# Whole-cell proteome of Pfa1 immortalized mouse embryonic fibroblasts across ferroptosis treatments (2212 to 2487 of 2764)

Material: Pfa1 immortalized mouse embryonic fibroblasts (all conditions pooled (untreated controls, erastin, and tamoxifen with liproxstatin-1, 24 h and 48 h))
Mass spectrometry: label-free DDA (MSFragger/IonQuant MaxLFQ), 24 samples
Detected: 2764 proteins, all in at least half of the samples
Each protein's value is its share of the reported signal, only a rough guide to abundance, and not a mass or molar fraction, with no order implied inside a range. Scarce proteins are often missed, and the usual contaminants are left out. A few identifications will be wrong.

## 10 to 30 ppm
gene_name	accession	protein
Abcd3	P55096	ATP-binding cassette sub-family D member 3
Abi1	Q8CBW3	Abl interactor 1
Adam10	O35598	Disintegrin and metalloproteinase domain-containing protein 10
Ahctf1	Q8CJF7	Protein ELYS
Akt1	P31750	RAC-alpha serine/threonine-protein kinase
Aqr	Q8CFQ3	RNA helicase aquarius
Brat1	Q8C3R1	Integrator complex assembly factor BRAT1
Ccar2	Q8VDP4	Cell cycle and apoptosis regulator protein 2
Ccnh	Q61458	Cyclin-H
Ccnk	O88874	Cyclin-K
Cdk9	Q99J95	Cyclin-dependent kinase 9
Cnpy4	Q8BQ47	Protein canopy homolog 4
Ddx49	Q4FZF3	Probable ATP-dependent RNA helicase DDX49
Ddx51	Q6P9R1	ATP-dependent RNA helicase DDX51
Ddx54	Q8K4L0	ATP-dependent RNA helicase DDX54
Dnaja3	Q99M87	DnaJ homolog subfamily A member 3, mitochondrial
Dock7	Q8R1A4	Dedicator of cytokinesis protein 7
Dph2	Q9CR25	2-(3-amino-3-carboxypropyl)histidine synthase subunit 2
Elovl1	Q9JLJ5	Very long chain fatty acid elongase 1
Epb41l1	Q9Z2H5	Band 4.1-like protein 1
Esyt2	Q3TZZ7	Extended synaptotagmin-2
Exosc8	Q9D753	Exosome complex component RRP43
Fam98b	Q80VD1	Protein FAM98B
Fermt2	Q8CIB5	Fermitin family homolog 2
Gfer	P56213	FAD-linked sulfhydryl oxidase ALR
Gga1	Q8R0H9	ADP-ribosylation factor-binding protein GGA1
Golph3	Q9CRA5	Golgi phosphoprotein 3
Gss	P51855	Glutathione synthetase
Heatr5a	Q5PRF0	HEAT repeat-containing protein 5A
Ikbip	Q9DBZ1	Inhibitor of nuclear factor kappa-B kinase-interacting protein
Kti12	Q9D1R2	Protein KTI12 homolog
Map7d1	A2AJI0	MAP7 domain-containing protein 1
Mapk14	P47811	Mitogen-activated protein kinase 14
Mat2b	Q99LB6	Methionine adenosyltransferase 2 subunit beta
Mavs	Q8VCF0	Mitochondrial antiviral-signaling protein
Mbd2	Q9Z2E1	Methyl-CpG-binding domain protein 2
Med30	Q9CQI9	Mediator of RNA polymerase II transcription subunit 30
Mmut	P16332	Methylmalonyl-CoA mutase, mitochondrial
Mrpl23	O35972	Large ribosomal subunit protein uL23m
Mrpl3	Q99N95	Large ribosomal subunit protein uL3m
Mrpl39	Q9JKF7	Large ribosomal subunit protein mL39
Mrps30	Q9D0G0	Large ribosomal subunit protein mL65
Msi2	Q920Q6	RNA-binding protein Musashi homolog 2
Mtarc2	Q922Q1	Mitochondrial amidoxime reducing component 2
Mvd	Q99JF5	Diphosphomevalonate decarboxylase
Naalad2	Q9CZR2	N-acetylated-alpha-linked acidic dipeptidase 2
Ncoa5	Q91W39	Nuclear receptor coactivator 5
Ndufb1	P0DN34	NADH dehydrogenase [ubiquinone] 1 beta subcomplex subunit 1
Nipsnap1	O55125	Protein NipSnap homolog 1
Nt5c2	Q3V1L4	Cytosolic purine 5'-nucleotidase
Pex14	Q9R0A0	Peroxisomal membrane protein PEX14
Plaur	P35456	Urokinase plasminogen activator surface receptor
Ppp6c	Q9CQR6	Serine/threonine-protein phosphatase 6 catalytic subunit
Prps2	Q9CS42	Ribose-phosphate pyrophosphokinase 2
Ptpn23	Q6PB44	Tyrosine-protein phosphatase non-receptor type 23
Pum1	Q80U78	Pumilio homolog 1
Rala	P63321	Ras-related protein Ral-A
Rbm15	Q0VBL3	RNA-binding protein 15
Rbms1	Q91W59	RNA-binding motif, single-stranded-interacting protein 1
Rif1	Q6PR54	Telomere-associated protein RIF1
Rprd1a	Q8VDS4	Regulation of nuclear pre-mRNA domain-containing protein 1A
Setd7	Q8VHL1	Histone-lysine N-methyltransferase SETD7
Sltm	Q8CH25	SAFB-like transcription modulator
Snap23	O09044	Synaptosomal-associated protein 23
Snx8	Q8CFD4	Sorting nexin-8
Sqle	P52019	Squalene monooxygenase
Swap70	Q6A028	Switch-associated protein 70
Timm23	Q9WTQ8	Mitochondrial import inner membrane translocase subunit Tim23
Tmem120a	Q8C1E7	Transmembrane protein 120A
Tmlhe	Q91ZE0	Trimethyllysine dioxygenase, mitochondrial
Tmx3	Q8BXZ1	Protein disulfide-isomerase TMX3
Trio	Q0KL02	Triple functional domain protein
Ube2z	Q3UE37	Ubiquitin-conjugating enzyme E2 Z
Ufc1	Q9CR09	Ubiquitin-fold modifier-conjugating enzyme 1
Vps36	Q91XD6	Vacuolar protein-sorting-associated protein 36
Vti1b	O88384	Vesicle transport through interaction with t-SNAREs homolog 1B
Wasl	Q91YD9	Actin nucleation-promoting factor WASL
Wiz	O88286	Protein Wiz
Zfp36l2	P23949	mRNA decay activator protein ZFP36L2

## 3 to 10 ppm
gene	accession	protein
Agk	Q9ESW4	Acylglycerol kinase, mitochondrial
Ankle2	Q6P1H6	Ankyrin repeat and LEM domain-containing protein 2
Apip	Q9WVQ5	Methylthioribulose-1-phosphate dehydratase
Apmap	Q9D7N9	Adipocyte plasma membrane-associated protein
Arfgef2	A2A5R2	Brefeldin A-inhibited guanine nucleotide-exchange protein 2
Armc6	Q8BNU0	Armadillo repeat-containing protein 6
Atp5mc2	P56383	ATP synthase F(0) complex subunit C2, mitochondrial
Aurka	P97477	Aurora kinase A
Aurkb	O70126	Aurora kinase B
Aven	Q9D9K3	Cell death regulator Aven
Bag3	Q9JLV1	BAG family molecular chaperone regulator 3
Bud23	Q9CY21	18S rRNA (guanine-N(7))-methyltransferase
Camk1	Q91YS8	Calcium/calmodulin-dependent protein kinase type 1
Ccdc12	Q8R344	Coiled-coil domain-containing protein 12
Ccdc22	Q9JIG7	Coiled-coil domain-containing protein 22
Cdc123	Q8CII2	Translation initiation factor eIF2 assembly protein
Cdc42bpb	Q7TT50	Serine/threonine-protein kinase MRCK beta
Cdk2ap1	O35207	Cyclin-dependent kinase 2-associated protein 1
Chaf1b	Q9D0N7	Chromatin assembly factor 1 subunit B
Chmp1b2	Q9CQD4	Charged multivesicular body protein 1B2
Chtf18	Q8BIW9	Chromosome transmission fidelity protein 18 homolog
Cmpk1	Q9DBP5	UMP-CMP kinase
Cmtr1	Q9DBC3	Cap-specific mRNA (nucleoside-2'-O-)-methyltransferase 1
Coa3	Q9D2R6	Cytochrome c oxidase assembly factor 3 homolog, mitochondrial
Colec12	Q8K4Q8	Collectin-12
Cotl1	Q9CQI6	Coactosin-like protein
Cox7b	P56393	Cytochrome c oxidase subunit 7B, mitochondrial
Ctcf	Q61164	Transcriptional repressor CTCF
Dcun1d5	Q9CXV9	DCN1-like protein 5
Ddi2	A2ADY9	Protein DDI1 homolog 2
Ddx50	Q99MJ9	ATP-dependent RNA helicase DDX50
Derl1	Q99J56	Derlin-1
Dhx30	Q99PU8	ATP-dependent RNA helicase DHX30
Dnajc3	Q91YW3	DnaJ homolog subfamily C member 3
Dpf2	Q61103	Zinc finger protein ubi-d4
Eci2	Q9WUR2	Enoyl-CoA delta isomerase 2
Edc3	Q8K2D3	Enhancer of mRNA-decapping protein 3
Eef1akmt1	Q9CY45	EEF1A lysine methyltransferase 1
Eloa	Q8CB77	Elongin-A
Emc10	Q3TAS6	ER membrane protein complex subunit 10
Emc3	Q99KI3	ER membrane protein complex subunit 3
Enah	Q03173	Protein enabled homolog
Eno2	P17183	Gamma-enolase
Epb41l3	Q9WV92	Band 4.1-like protein 3
Fcf1	Q9CTH6	rRNA-processing protein FCF1 homolog
Fndc3b	Q6NWW9	Fibronectin type III domain-containing protein 3B
Fstl1	Q62356	Follistatin-related protein 1
Fxr2	Q9WVR4	RNA-binding protein FXR2
Gatad2a	Q8CHY6	Transcriptional repressor p66 alpha
Gatd3	Q9D172	Glutamine amidotransferase-like class 1 domain-containing protein 3, mitochondrial
Gbe1	Q9D6Y9	1,4-alpha-glucan-branching enzyme
Gfap	P03995	Glial fibrillary acidic protein
Gga2	Q6P5E6	ADP-ribosylation factor-binding protein GGA2
Glb1	P23780	Beta-galactosidase
Gltp	Q9JL62	Glycolipid transfer protein
Gmppa	Q922H4	Mannose-1-phosphate guanylyltransferase regulatory subunit alpha
Gng12	Q9DAS9	Guanine nucleotide-binding protein G(I)/G(S)/G(O) subunit gamma-12
Gprc5a	Q8BHL4	Retinoic acid-induced protein 3
Gtf2e2	Q9D902	General transcription factor IIE subunit 2
Haus4	Q8BFT2	HAUS augmin-like complex subunit 4
Higd1a	Q9JLR9	HIG1 domain family member 1A, mitochondrial
Hmmr	Q00547	Hyaluronan mediated motility receptor
Hpcal1	P62748	Hippocalcin-like protein 1
Hpf1	Q8CFE2	Histone PARylation factor 1
Hs1bp3	Q3TC93	HCLS1-binding protein 3
Iars2	Q8BIJ6	Isoleucine--tRNA ligase, mitochondrial
Ifrd1	P19182	Interferon-related developmental regulator 1
Ipo11	Q8K2V6	Importin-11
Irf2bpl	Q8K3X4	Probable E3 ubiquitin-protein ligase IRF2BPL
Itm2b	O89051	Integral membrane protein 2B
Jagn1	Q5XKN4	Protein jagunal homolog 1
Jund	P15066	Transcription factor JunD
Kank2	Q8BX02	KN motif and ankyrin repeat domain-containing protein 2
Kdm1a	Q6ZQ88	Lysine-specific histone demethylase 1A
Kif11	Q6P9P6	Kinesin-like protein KIF11
Knstrn	Q9D9Z1	Small kinetochore-associated protein
Kpna1	Q60960	Importin subunit alpha-5
L2hgdh	Q91YP0	L-2-hydroxyglutarate dehydrogenase, mitochondrial
Lamtor2	Q9JHS3	Ragulator complex protein LAMTOR2
Ldah	Q8BVA5	Lipid droplet-associated hydrolase
Leo1	Q5XJE5	RNA polymerase-associated protein LEO1
Lnpep	Q8C129	Leucyl-cystinyl aminopeptidase
Lnpk	Q7TQ95	Endoplasmic reticulum junction formation protein lunapark
Ltv1	Q6NSQ7	Protein LTV1 homolog
Lypla1	P97823	Acyl-protein thioesterase 1
Maged1	Q9QYH6	Melanoma-associated antigen D1
Magt1	Q9CQY5	Dolichyl-diphosphooligosaccharide--protein glycosyltransferase subunit MAGT1
Map2k3	O09110	Dual specificity mitogen-activated protein kinase kinase 3
Marcksl1	P28667	MARCKS-related protein
Mcts1	Q9DB27	Malignant T-cell-amplified sequence 1
Mfge8	P21956	Lactadherin
Mia2	Q91ZV0	Melanoma inhibitory activity protein 2
Micos13	Q8R404	MICOS complex subunit MIC13
Mmp14	P53690	Matrix metalloproteinase-14
Mms19	Q9D071	MMS19 nucleotide excision repair protein homolog
Mri1	Q9CQT1	Methylthioribose-1-phosphate isomerase
Mrpl16	Q99N93	Large ribosomal subunit protein uL16m
Mrpl21	Q9D1N9	Large ribosomal subunit protein bL21m
Mrps28	Q9CY16	Small ribosomal subunit protein bS1m
Mydgf	Q9CPT4	Myeloid-derived growth factor
Nceh1	Q8BLF1	Neutral cholesterol ester hydrolase 1
Ndufa12	Q7TMF3	NADH dehydrogenase [ubiquinone] 1 alpha subcomplex subunit 12
Ndufb4	Q9CQC7	NADH dehydrogenase [ubiquinone] 1 beta subcomplex subunit 4
Ndufb9	Q9CQJ8	NADH dehydrogenase [ubiquinone] 1 beta subcomplex subunit 9
Ndufs6	P52503	NADH dehydrogenase [ubiquinone] iron-sulfur protein 6, mitochondrial
Nelfb	Q8C4Y3	Negative elongation factor B
Nfatc1	O88942	Nuclear factor of activated T-cells, cytoplasmic 1
Nmt2	O70311	Glycylpeptide N-tetradecanoyltransferase 2
Nop10	Q9CQS2	H/ACA ribonucleoprotein complex subunit 3
Nrde2	Q80XC6	Nuclear exosome regulator NRDE2
Nub1	P54729	NEDD8 ultimate buster 1
Osbpl9	A2A8Z1	Oxysterol-binding protein-related protein 9
Otulin	Q3UCV8	Ubiquitin thioesterase otulin
Oxa1l	Q8BGA9	Mitochondrial inner membrane protein OXA1L
Paf1	Q8K2T8	RNA polymerase II-associated factor 1 homolog
Pcbp4	P57724	Poly(rC)-binding protein 4
Pde2a	Q922S4	cGMP-dependent 3',5'-cyclic phosphodiesterase
Pde4dip	Q80YT7	Myomegalin
Pdk3	Q922H2	[Pyruvate dehydrogenase (acetyl-transferring)] kinase isozyme 3, mitochondrial
Phox2a	Q62066	Paired mesoderm homeobox protein 2A
Plekho2	Q8K124	Pleckstrin homology domain-containing family O member 2
Pofut1	Q91ZW2	GDP-fucose protein O-fucosyltransferase 1
Poglut1	Q8BYB9	Protein O-glucosyltransferase 1
Pola2	P33611	DNA polymerase alpha subunit B
Pold2	O35654	DNA polymerase delta subunit 2
Polr2f	P61219	DNA-directed RNA polymerases I, II, and III subunit RPABC2
Ppp1r2	Q9DCL8	Protein phosphatase inhibitor 2
Ppp1r8	Q8R3G1	Nuclear inhibitor of protein phosphatase 1
Ppp3ca	P63328	Protein phosphatase 3 catalytic subunit alpha
Ppp4c	P97470	Serine/threonine-protein phosphatase 4 catalytic subunit
Ppp4r2	Q0VGB7	Serine/threonine-protein phosphatase 4 regulatory subunit 2
Prkag1	O54950	5'-AMP-activated protein kinase subunit gamma-1
Prpf39	Q8K2Z2	Pre-mRNA-processing factor 39
Prpf4b	DLLADLIGCQR	Serine/threonine-protein kinase PRP4 homolog
Psmg4	P0C7N9	Proteasome assembly chaperone 4
Ptgis	O35074	Prostacyclin synthase
Rab34	Q64008	Ras-related protein Rab-34
Rab3b	Q9CZT8	Ras-related protein Rab-3B
Rabgap1	A2AWA9	Rab GTPase-activating protein 1
Rars2	Q3U186	Probable arginine--tRNA ligase, mitochondrial
Rbfox2	Q8BP71	RNA binding protein fox-1 homolog 2
Rbm12	Q8R4X3	RNA-binding protein 12
Rbm42	Q91V81	RNA-binding protein 42
Rexo4	Q6PAQ4	RNA exonuclease 4
Rfc1	P35601	Replication factor C subunit 1
Rin1	Q921Q7	Ras and Rab interactor 1
Rnaseh2a	Q9CWY8	Ribonuclease H2 subunit A
Rnf126	Q91YL2	E3 ubiquitin-protein ligase RNF126
Rragd	Q7TT45	Ras-related GTP-binding protein D
Rrp1b	Q91YK2	Ribosomal RNA processing protein 1 homolog B
Scarb2	O35114	Lysosome membrane protein 2
Scoc	Q78YZ6	Short coiled-coil protein
Sdcbp	O08992	Syntenin-1
Sel1l	Q9Z2G6	Protein sel-1 homolog 1
Selenoi	Q80TA1	Ethanolaminephosphotransferase 1
Sfxn3	Q91V61	Sideroflexin-3
Shq1	Q7TMX5	Protein SHQ1 homolog
Sigmar1	O55242	Sigma non-opioid intracellular receptor 1
Sil1	Q9EPK6	Nucleotide exchange factor SIL1
Slc25a1	Q8JZU2	Tricarboxylate transport protein, mitochondrial
Smpd4	Q6ZPR5	Sphingomyelin phosphodiesterase 4
Snap47	Q8R570	Synaptosomal-associated protein 47
Src	P05480	Proto-oncogene tyrosine-protein kinase Src
Stag2	O35638	Cohesin subunit SA-2
Strn	O55106	Striatin
Tbcc	Q8VCN9	Tubulin-specific chaperone C
Tbl1x	Q9QXE7	F-box-like/WD repeat-containing protein TBL1X
Tbrg4	Q91YM4	FAST kinase domain-containing protein 4
Thada	A8C756	tRNA (32-2'-O)-methyltransferase regulator THADA
Thoc1	Q8R3N6	THO complex subunit 1
Thoc3	Q8VE80	THO complex subunit 3
Thumpd3	P97770	tRNA (guanine(6)-N(2))-methyltransferase THUMP3
Tigar	Q8BZA9	Fructose-2,6-bisphosphatase TIGAR
Timm17a	Q9Z0V8	Mitochondrial import inner membrane translocase subunit Tim17-A
Tmem167a	Q9CR64	Protein kish-A
Tmem176b	Q9R1Q6	Transmembrane protein 176B
Tollip	Q9QZ06	Toll-interacting protein
Traf2	P39429	TNF receptor-associated factor 2
Trmt5	Q9D0C4	tRNA (guanine(37)-N(1))-methyltransferase
Tubgcp3	P58854	Gamma-tubulin complex component 3
Twf2	Q9Z0P5	Twinfilin-2
UBE2E1	GDNIYEWR	Ubiquitin-conjugating enzyme E2 E1
Ube2r2	Q6ZWZ2	Ubiquitin-conjugating enzyme E2 R2
Ube3c	Q80U95	Ubiquitin-protein ligase E3C
Ufd1	P70362	Ubiquitin recognition factor in ER-associated degradation protein 1
Virma	A2AIV2	Protein virilizer homolog
Vmp1	Q99KU0	Vacuole membrane protein 1
Vps25	Q9CQ80	Vacuolar protein-sorting-associated protein 25
Vps53	Q8CCB4	Vacuolar protein sorting-associated protein 53 homolog
Vwa5a	Q99KC8	von Willebrand factor A domain-containing protein 5A
Wasf2	Q8BH43	Actin-binding protein WASF2
Washc2	Q6PGL7	WASH complex subunit 2
WEKPFEMK	WEKPFEMK	Alpha-1-antiproteinase
Wipi2	Q80W47	WD repeat domain phosphoinositide-interacting protein 2
Yap1	P46938	Transcriptional coactivator YAP1
Zfpl1	Q9DB43	Zinc finger protein-like 1
Znf638	Q61464	Zinc finger protein 638